**Mus musculus A1E5T5 (Tctex-1)**

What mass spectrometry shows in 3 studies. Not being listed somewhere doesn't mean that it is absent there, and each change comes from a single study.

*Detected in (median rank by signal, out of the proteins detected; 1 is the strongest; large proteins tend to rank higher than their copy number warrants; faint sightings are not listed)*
AML12 cells | no. 2500 of 4100 (1 study)
anterior presomitic mesoderm | no. 3700 of 7500 (1 study)
posterior presomitic mesoderm | no. 3700 of 7400 (1 study)
fibroblasts | no. 4300 of 7900 (1 study)
somites | no. 4800 of 7500 (1 study)

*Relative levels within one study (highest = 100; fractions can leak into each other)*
anterior presomitic mesoderm 100, posterior presomitic mesoderm 92, somites 47